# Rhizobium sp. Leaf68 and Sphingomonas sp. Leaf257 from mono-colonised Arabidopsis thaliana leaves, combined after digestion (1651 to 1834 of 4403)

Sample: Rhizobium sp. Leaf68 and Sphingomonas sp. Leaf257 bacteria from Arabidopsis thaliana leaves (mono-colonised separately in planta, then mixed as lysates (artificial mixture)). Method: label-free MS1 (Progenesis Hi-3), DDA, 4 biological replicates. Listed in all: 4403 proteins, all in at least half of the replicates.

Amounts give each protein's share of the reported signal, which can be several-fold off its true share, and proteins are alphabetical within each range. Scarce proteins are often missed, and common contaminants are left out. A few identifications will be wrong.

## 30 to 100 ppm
• 1736231.3.peg.1055 (Oxidoreductase) from Rhizobium sp. Leaf68
• 1736231.3.peg.1289 (hypothetical protein) from Rhizobium sp. Leaf68
• 1736231.3.peg.1314 (TRAP transporter solute receptor, unknown substrate 6) from Rhizobium sp. Leaf68
• 1736231.3.peg.1373 (Acyl-CoA hydrolase (EC 3.1.2.20)) from Rhizobium sp. Leaf68
• 1736231.3.peg.1388 (Fic domain protein, Pden_3305 type) from Rhizobium sp. Leaf68
• 1736231.3.peg.1686 (L-arabinose ABC transporter, ATP-binding protein AraG) from Rhizobium sp. Leaf68
• 1736231.3.peg.1739 (GTP-binding protein EngA) from Rhizobium sp. Leaf68
• 1736231.3.peg.1807 (Ubiquinol-cytochrome C reductase, cytochrome C1 subunit) from Rhizobium sp. Leaf68
• 1736231.3.peg.1886 (Carbamoyl-phosphate synthase small chain (EC 6.3.5.5)) from Rhizobium sp. Leaf68
• 1736231.3.peg.191 (IAA acetyltransferase (EC 2.3.1.-)) from Rhizobium sp. Leaf68
• 1736231.3.peg.194 (Nitrilotriacetate monooxygenase component B (EC 1.14.13.-)) from Rhizobium sp. Leaf68
• 1736231.3.peg.195 (Nitroreductase family protein) from Rhizobium sp. Leaf68
• 1736231.3.peg.1956 (16S rRNA (cytosine(1402)-N(4))-methyltransferase (EC 2.1.1.199)) from Rhizobium sp. Leaf68
• 1736231.3.peg.2048 (Alpha-aminoadipate aminotransferase (EC 2.6.1.39) @ Leucine transaminase (EC 2.6.1.6) @ Valine transaminase) from Rhizobium sp. Leaf68
• 1736231.3.peg.2073 (23S rRNA (guanosine(2251)-2'-O)-methyltransferase (EC 2.1.1.185)) from Rhizobium sp. Leaf68
• 1736231.3.peg.2169 (SOS-response repressor and protease LexA (EC 3.4.21.88)) from Rhizobium sp. Leaf68
• 1736231.3.peg.2181 (Uridylate kinase (EC 2.7.4.22)) from Rhizobium sp. Leaf68
• 1736231.3.peg.2187 (UDP-3-O-[3-hydroxymyristoyl] glucosamine N-acyltransferase (EC 2.3.1.191)) from Rhizobium sp. Leaf68
• 1736231.3.peg.2200 (Peptide chain release factor 2 @ programmed frameshift-containing) from Rhizobium sp. Leaf68
• 1736231.3.peg.232 (hypothetical protein) from Rhizobium sp. Leaf68
• 1736231.3.peg.2420 (Fumarate hydratase class II (EC 4.2.1.2)) from Rhizobium sp. Leaf68
• 1736231.3.peg.2443 (Twin-arginine translocation protein TatB) from Rhizobium sp. Leaf68
• 1736231.3.peg.2470 (Phosphoribosylaminoimidazole-succinocarboxamide synthase (EC 6.3.2.6)) from Rhizobium sp. Leaf68
• 1736231.3.peg.2472 (Phosphoribosylformylglycinamidine synthase, glutamine amidotransferase subunit (EC 6.3.5.3)) from Rhizobium sp. Leaf68
• 1736231.3.peg.2515 (Putative oxidoreducatse SCO7286) from Rhizobium sp. Leaf68
• 1736231.3.peg.2598 (Two-component transcriptional response regulator, LuxR family) from Rhizobium sp. Leaf68
• 1736231.3.peg.2603 (Oxidoreductase, short-chain dehydrogenase/reductase family) from Rhizobium sp. Leaf68
• 1736231.3.peg.2615 (Putative oxidoreductase) from Rhizobium sp. Leaf68
• 1736231.3.peg.276 (hypothetical protein) from Rhizobium sp. Leaf68
• 1736231.3.peg.2805 (Putative formate dehydrogenase oxidoreductase protein) from Rhizobium sp. Leaf68
• 1736231.3.peg.298 (NAD synthetase (EC 6.3.1.5) / Glutamine amidotransferase chain of NAD synthetase) from Rhizobium sp. Leaf68
• 1736231.3.peg.3012 (2,3,4,5-tetrahydropyridine-2,6-dicarboxylate N-succinyltransferase (EC 2.3.1.117)) from Rhizobium sp. Leaf68
• 1736231.3.peg.3025 (Transcriptional regulator, Xre family) from Rhizobium sp. Leaf68
• 1736231.3.peg.3036 (NifU-like domain protein) from Rhizobium sp. Leaf68
• 1736231.3.peg.3097 (Penicillin-insensitive murein endopeptidase) from Rhizobium sp. Leaf68
• 1736231.3.peg.3124 (Ribosome-binding factor A) from Rhizobium sp. Leaf68
• 1736231.3.peg.314 (Protein translocase subunit SecD / Protein translocase subunit SecF) from Rhizobium sp. Leaf68
• 1736231.3.peg.3153 (Deoxyribose-phosphate aldolase (EC 4.1.2.4)) from Rhizobium sp. Leaf68
• 1736231.3.peg.3216 (Histidine ammonia-lyase (EC 4.3.1.3)) from Rhizobium sp. Leaf68
• 1736231.3.peg.3263 (Peroxyureidoacrylate/ureidoacrylate amidohydrolase RutB (EC 3.5.1.110)) from Rhizobium sp. Leaf68
• 1736231.3.peg.3273 (hypothetical protein) from Rhizobium sp. Leaf68
• 1736231.3.peg.335 (hypothetical protein) from Rhizobium sp. Leaf68
• 1736231.3.peg.3352 (Aspartate aminotransferase) from Rhizobium sp. Leaf68
• 1736231.3.peg.3357 (Various polyols ABC transporter, ATP-binding protein) from Rhizobium sp. Leaf68
• 1736231.3.peg.3380 (ABC transporter, substrate-binding protein (cluster 2, ribose/xylose/arabinose/galactose)) from Rhizobium sp. Leaf68
• 1736231.3.peg.3455 (Iron-regulated protein A precursor) from Rhizobium sp. Leaf68
• 1736231.3.peg.346 (Cystathionine beta-lyase (EC 4.4.1.8)) from Rhizobium sp. Leaf68
• 1736231.3.peg.348 (FIG00450516: Zinc-finger domain protein) from Rhizobium sp. Leaf68
• 1736231.3.peg.3505 (hypothetical protein) from Rhizobium sp. Leaf68
• 1736231.3.peg.3548 (hypothetical protein) from Rhizobium sp. Leaf68
• 1736231.3.peg.3557 (D-alanine aminotransferase (EC 2.6.1.21)) from Rhizobium sp. Leaf68
• 1736231.3.peg.356 (D-glycerate 2-kinase (EC 2.7.1.165)) from Rhizobium sp. Leaf68
• 1736231.3.peg.3589 (Coenzyme F420-dependent N5,N10-methylene tetrahydromethanopterin reductase and related flavin-dependent oxidoreductases) from Rhizobium sp. Leaf68
• 1736231.3.peg.3617 (RND efflux system, inner membrane transporter) from Rhizobium sp. Leaf68
• 1736231.3.peg.370 (NADH:ubiquinone oxidoreductase 17.2 kD subunit) from Rhizobium sp. Leaf68
• 1736231.3.peg.3714 (Uncharacterized protein EC-HemY in Proteobacteria (unrelated to HemY-type PPO in GramPositives)) from Rhizobium sp. Leaf68
• 1736231.3.peg.3769 (Putative Zn-dependent protease) from Rhizobium sp. Leaf68
• 1736231.3.peg.3772 (Thiamin ABC transporter, substrate-binding component) from Rhizobium sp. Leaf68
• 1736231.3.peg.3782 ((E)-4-hydroxy-3-methylbut-2-enyl-diphosphate synthase (flavodoxin) (EC 1.17.7.3)) from Rhizobium sp. Leaf68
• 1736231.3.peg.383 (MBL-fold metallo-hydrolase superfamily) from Rhizobium sp. Leaf68
• 1736231.3.peg.3871 (Aerobic cobaltochelatase CobN subunit (EC 6.6.1.2)) from Rhizobium sp. Leaf68
• 1736231.3.peg.3889 (Heparinase II/III-like) from Rhizobium sp. Leaf68
• 1736231.3.peg.3909 (Tim44-like domain protein) from Rhizobium sp. Leaf68
• 1736231.3.peg.392 (Dihydroorotase (EC 3.5.2.3)) from Rhizobium sp. Leaf68
• 1736231.3.peg.3941 (Phosphoribosylformimino-5-aminoimidazole carboxamide ribotide isomerase (EC 5.3.1.16)) from Rhizobium sp. Leaf68
• 1736231.3.peg.3973 (ABC transporter, substrate-binding protein (cluster 10, nitrate/sulfonate/bicarbonate)) from Rhizobium sp. Leaf68
• 1736231.3.peg.408 (Lipoprotein-releasing system ATP-binding protein LolD) from Rhizobium sp. Leaf68
• 1736231.3.peg.4129 (FIG147869: Carbon-nitrogen hydrolase / Aliphatic amidase AmiE (EC 3.5.1.4)) from Rhizobium sp. Leaf68
• 1736231.3.peg.4209 (NADP-dependent malic enzyme (EC 1.1.1.40)) from Rhizobium sp. Leaf68
• 1736231.3.peg.4235 (Ribonuclease D related protein) from Rhizobium sp. Leaf68
• 1736231.3.peg.4283 (Beta-lactamase class C-like and penicillin binding proteins (PBPs) superfamily) from Rhizobium sp. Leaf68
• 1736231.3.peg.4291 (Aldo/keto reductase, SCO4109 family) from Rhizobium sp. Leaf68
• 1736231.3.peg.4371 (3-dehydroquinate synthase (EC 4.2.3.4)) from Rhizobium sp. Leaf68
• 1736231.3.peg.44 (Succinate dehydrogenase flavin-adding protein, antitoxin of CptAB toxin-antitoxin) from Rhizobium sp. Leaf68
• 1736231.3.peg.4454 (Methyl-accepting chemotaxis protein) from Rhizobium sp. Leaf68
• 1736231.3.peg.4505 (3-ketoacyl-CoA thiolase (EC 2.3.1.16) @ Acetyl-CoA acetyltransferase (EC 2.3.1.9)) from Rhizobium sp. Leaf68
• 1736231.3.peg.4542 (Phosphate regulon transcriptional regulatory protein PhoB (SphR)) from Rhizobium sp. Leaf68
• 1736231.3.peg.4625 (Orotate phosphoribosyltransferase (EC 2.4.2.10)) from Rhizobium sp. Leaf68
• 1736231.3.peg.4626 (Dihydroorotase (EC 3.5.2.3)) from Rhizobium sp. Leaf68
• 1736231.3.peg.4641 (N-acetylglutamate kinase (EC 2.7.2.8)) from Rhizobium sp. Leaf68
• 1736231.3.peg.497 (hypothetical protein) from Rhizobium sp. Leaf68
• 1736231.3.peg.520 (Phosphate:acyl-ACP acyltransferase PlsX (EC 2.3.1.n2)) from Rhizobium sp. Leaf68
• 1736231.3.peg.555 (Guanylate kinase (EC 2.7.4.8)) from Rhizobium sp. Leaf68
• 1736231.3.peg.558 (3-oxoacyl-[acyl-carrier-protein] synthase, KASII (EC 2.3.1.179)) from Rhizobium sp. Leaf68
• 1736231.3.peg.561 (Malonyl CoA-acyl carrier protein transacylase (EC 2.3.1.39)) from Rhizobium sp. Leaf68
• 1736231.3.peg.565 (SSU ribosomal protein S18p @ SSU ribosomal protein S18p, zinc-independent) from Rhizobium sp. Leaf68
• 1736231.3.peg.59 (L-glyceraldehyde 3-phosphate reductase) from Rhizobium sp. Leaf68
• 1736231.3.peg.602 (tRNA-modifying protein YgfZ) from Rhizobium sp. Leaf68
• 1736231.3.peg.605 (Small-conductance mechanosensitive channel) from Rhizobium sp. Leaf68
• 1736231.3.peg.621 (Signal peptidase I (EC 3.4.21.89)) from Rhizobium sp. Leaf68
• 1736231.3.peg.636 (Outer membrane protein) from Rhizobium sp. Leaf68
• 1736231.3.peg.646 (Biosynthetic Aromatic amino acid aminotransferase beta (EC 2.6.1.57) @ Histidinol-phosphate aminotransferase (EC 2.6.1.9)) from Rhizobium sp. Leaf68
• 1736231.3.peg.670 (Mg/Co/Ni transporter MgtE, CBS domain-containing) from Rhizobium sp. Leaf68
• 1736231.3.peg.704 (Probable serine protease do-like precursor) from Rhizobium sp. Leaf68
• 1736231.3.peg.711 (Transcriptional regulatory protein PhoP) from Rhizobium sp. Leaf68
• 1736231.3.peg.855 (hypothetical protein) from Rhizobium sp. Leaf68
• 1736231.3.peg.895 (TldD protein, part of TldE/TldD proteolytic complex) from Rhizobium sp. Leaf68
• 1736231.3.peg.943 (Glycyl-tRNA synthetase alpha chain (EC 6.1.1.14)) from Rhizobium sp. Leaf68
• 1736231.3.peg.984 (Stress response diiron-containing protein YciF) from Rhizobium sp. Leaf68
• 1736231.3.peg.994 (LSU rRNA pseudouridine(2605) synthase (EC 5.4.99.22) / Transcription termination factor rho-like domain) from Rhizobium sp. Leaf68
• 1736309.3.peg.1058 (hypothetical protein) from Sphingomonas sp. Leaf257
• 1736309.3.peg.1116 (HemK family modification methylase PA2179) from Sphingomonas sp. Leaf257
• 1736309.3.peg.1215 (hypothetical protein) from Sphingomonas sp. Leaf257
• 1736309.3.peg.1280 (ATP-DEPENDENT PROTEASE SUBUNIT) from Sphingomonas sp. Leaf257
• 1736309.3.peg.1283 (Translation elongation factor LepA) from Sphingomonas sp. Leaf257
• 1736309.3.peg.1412 (Guanylate kinase (EC 2.7.4.8)) from Sphingomonas sp. Leaf257
• 1736309.3.peg.1480 (Cold shock protein of CSP family) from Sphingomonas sp. Leaf257
• 1736309.3.peg.1493 (Large-conductance mechanosensitive channel) from Sphingomonas sp. Leaf257
• 1736309.3.peg.1505 (Membrane protein) from Sphingomonas sp. Leaf257
• 1736309.3.peg.1513 (Oxidoreductase, short-chain dehydrogenase/reductase family) from Sphingomonas sp. Leaf257
• 1736309.3.peg.1588 (hypothetical protein) from Sphingomonas sp. Leaf257
• 1736309.3.peg.1669 (Transamidase GatB domain protein) from Sphingomonas sp. Leaf257
• 1736309.3.peg.167 (General secretion pathway protein D) from Sphingomonas sp. Leaf257
• 1736309.3.peg.1692 (Phage shock protein A @ Suppressor of sigma54-dependent transcription, PspA-like) from Sphingomonas sp. Leaf257
• 1736309.3.peg.1723 (DNA polymerase III subunits gamma and tau (EC 2.7.7.7)) from Sphingomonas sp. Leaf257
• 1736309.3.peg.1785 (Probable cytochrome c-552) from Sphingomonas sp. Leaf257
• 1736309.3.peg.1788 (ATP-dependent protease La (EC 3.4.21.53) Type I) from Sphingomonas sp. Leaf257
• 1736309.3.peg.1833 (Uncharacterized protein RSP_3230) from Sphingomonas sp. Leaf257
• 1736309.3.peg.1836 (Exodeoxyribonuclease III (EC 3.1.11.2)) from Sphingomonas sp. Leaf257
• 1736309.3.peg.1844 (RNA polymerase ECF-type sigma factor) from Sphingomonas sp. Leaf257
• 1736309.3.peg.1890 (AMP-binding enzyme, associated with serine palmitoyltransferase) from Sphingomonas sp. Leaf257
• 1736309.3.peg.1983 (3'-to-5' exoribonuclease RNase R) from Sphingomonas sp. Leaf257
• 1736309.3.peg.2004 (hypothetical protein) from Sphingomonas sp. Leaf257
• 1736309.3.peg.2052 (Transcriptional regulator, LysR family) from Sphingomonas sp. Leaf257
• 1736309.3.peg.2103 (hypothetical protein) from Sphingomonas sp. Leaf257
• 1736309.3.peg.2116 (Error-prone, lesion bypass DNA polymerase V (UmuC)) from Sphingomonas sp. Leaf257
• 1736309.3.peg.213 (Glutaredoxin 3 (Grx2)) from Sphingomonas sp. Leaf257
• 1736309.3.peg.2220 (hypothetical protein) from Sphingomonas sp. Leaf257
• 1736309.3.peg.226 (Glyoxylate reductase (EC 1.1.1.79) @ Glyoxylate reductase (EC 1.1.1.26) @ Hydroxypyruvate reductase (EC 1.1.1.81)) from Sphingomonas sp. Leaf257
• 1736309.3.peg.230 (putative oxidoreductase, nitronate monooxygenase family) from Sphingomonas sp. Leaf257
• 1736309.3.peg.2339 (Methionyl-tRNA formyltransferase (EC 2.1.2.9)) from Sphingomonas sp. Leaf257
• 1736309.3.peg.2354 (tRNA/rRNA cytosine-C5-methylase) from Sphingomonas sp. Leaf257
• 1736309.3.peg.2355 (hypothetical protein) from Sphingomonas sp. Leaf257
• 1736309.3.peg.2359 (LPS-assembly protein LptD @ Organic solvent tolerance protein precursor) from Sphingomonas sp. Leaf257
• 1736309.3.peg.2364 (hypothetical protein) from Sphingomonas sp. Leaf257
• 1736309.3.peg.237 (Sulfite reductase) from Sphingomonas sp. Leaf257
• 1736309.3.peg.241 (Replicative DNA helicase (DnaB) (EC 3.6.4.12)) from Sphingomonas sp. Leaf257
• 1736309.3.peg.2421 (ATP-dependent DNA helicase UvrD/PcrA (EC 3.6.4.12)) from Sphingomonas sp. Leaf257
• 1736309.3.peg.2456 (Phosphate regulon transcriptional regulatory protein PhoB (SphR)) from Sphingomonas sp. Leaf257
• 1736309.3.peg.2481 (Serine acetyltransferase (EC 2.3.1.30)) from Sphingomonas sp. Leaf257
• 1736309.3.peg.2506 (Maltodextrin glucosidase (EC 3.2.1.20)) from Sphingomonas sp. Leaf257
• 1736309.3.peg.2519 (Methionine aminopeptidase (EC 3.4.11.18)) from Sphingomonas sp. Leaf257
• 1736309.3.peg.2525 (hypothetical protein) from Sphingomonas sp. Leaf257
• 1736309.3.peg.2527 (TonB-dependent receptor) from Sphingomonas sp. Leaf257
• 1736309.3.peg.2587 (TonB-dependent receptor) from Sphingomonas sp. Leaf257
• 1736309.3.peg.2733 (Efflux transport system, outer membrane factor (OMF) lipoprotein) from Sphingomonas sp. Leaf257
• 1736309.3.peg.2735 (Lactoylglutathione lyase (EC 4.4.1.5)) from Sphingomonas sp. Leaf257
• 1736309.3.peg.2757 (hypothetical protein) from Sphingomonas sp. Leaf257
• 1736309.3.peg.2965 (3-oxoacyl-[acyl-carrier-protein] synthase, KASIII (EC 2.3.1.180)) from Sphingomonas sp. Leaf257
• 1736309.3.peg.3034 (hypothetical protein) from Sphingomonas sp. Leaf257
• 1736309.3.peg.3044 (Cytochrome O ubiquinol oxidase subunit II (EC 1.10.3.-)) from Sphingomonas sp. Leaf257
• 1736309.3.peg.3137 (hypothetical protein) from Sphingomonas sp. Leaf257
• 1736309.3.peg.3163 (hypothetical protein) from Sphingomonas sp. Leaf257
• 1736309.3.peg.3214 (hypothetical protein) from Sphingomonas sp. Leaf257
• 1736309.3.peg.3241 (CzcABC family efflux RND transporter, membrane fusion protein) from Sphingomonas sp. Leaf257
• 1736309.3.peg.3327 (3-methyl-2-oxobutanoate hydroxymethyltransferase (EC 2.1.2.11)) from Sphingomonas sp. Leaf257
• 1736309.3.peg.3330 (Transcriptional regulator, GntR family) from Sphingomonas sp. Leaf257
• 1736309.3.peg.3352 (hypothetical protein) from Sphingomonas sp. Leaf257
• 1736309.3.peg.3360 (Adenosine (5')-pentaphospho-(5'')-adenosine pyrophosphohydrolase) from Sphingomonas sp. Leaf257
• 1736309.3.peg.3431 (DNA polymerase III alpha subunit (EC 2.7.7.7)) from Sphingomonas sp. Leaf257
• 1736309.3.peg.3519 (Carboxypeptidase-related protein) from Sphingomonas sp. Leaf257
• 1736309.3.peg.3653 (Beta-lactamase class C-like and penicillin binding proteins (PBPs) superfamily) from Sphingomonas sp. Leaf257
• 1736309.3.peg.3692 (NADH-ubiquinone oxidoreductase chain B (EC 1.6.5.3)) from Sphingomonas sp. Leaf257
• 1736309.3.peg.3707 (hypothetical protein) from Sphingomonas sp. Leaf257
• 1736309.3.peg.3798 (Isoaspartyl aminopeptidase (EC 3.4.19.5) @ Asp-X dipeptidase) from Sphingomonas sp. Leaf257
• 1736309.3.peg.3863 (hypothetical protein) from Sphingomonas sp. Leaf257
• 1736309.3.peg.4031 (Polyketide synthase modules and related proteins) from Sphingomonas sp. Leaf257
• 1736309.3.peg.4063 (hypothetical protein) from Sphingomonas sp. Leaf257
• 1736309.3.peg.4109 (Peptidyl-prolyl cis-trans isomerase PpiA precursor (EC 5.2.1.8)) from Sphingomonas sp. Leaf257
• 1736309.3.peg.4141 (hypothetical protein) from Sphingomonas sp. Leaf257
• 1736309.3.peg.4200 (hypothetical protein) from Sphingomonas sp. Leaf257
• 1736309.3.peg.4201 (hypothetical protein) from Sphingomonas sp. Leaf257
• 1736309.3.peg.4206 (Periplasmic aromatic aldehyde oxidoreductase, molybdenum binding subunit YagR) from Sphingomonas sp. Leaf257
• 1736309.3.peg.469 (hypothetical protein) from Sphingomonas sp. Leaf257
• 1736309.3.peg.475 (Carboxypeptidase C (cathepsin A)) from Sphingomonas sp. Leaf257
• 1736309.3.peg.486 (Protein containing domains DUF404, DUF407, DUF403) from Sphingomonas sp. Leaf257
• 1736309.3.peg.489 (DnaJ-class molecular chaperone CbpA) from Sphingomonas sp. Leaf257
• 1736309.3.peg.714 (Shikimate 5-dehydrogenase I gamma (EC 1.1.1.25)) from Sphingomonas sp. Leaf257
• 1736309.3.peg.779 (DNA repair protein RecN) from Sphingomonas sp. Leaf257
• 1736309.3.peg.82 (2,4-diketo-3-deoxy-L-fuconate hydrolase) from Sphingomonas sp. Leaf257
• 1736309.3.peg.88 (TonB-dependent receptor) from Sphingomonas sp. Leaf257
• 1736309.3.peg.882 (Chaperone protein ClpB (ATP-dependent unfoldase)) from Sphingomonas sp. Leaf257
• 1736309.3.peg.890 (Exodeoxyribonuclease VII large subunit (EC 3.1.11.6)) from Sphingomonas sp. Leaf257
• 1736309.3.peg.982 (Glycosyltransferase) from Sphingomonas sp. Leaf257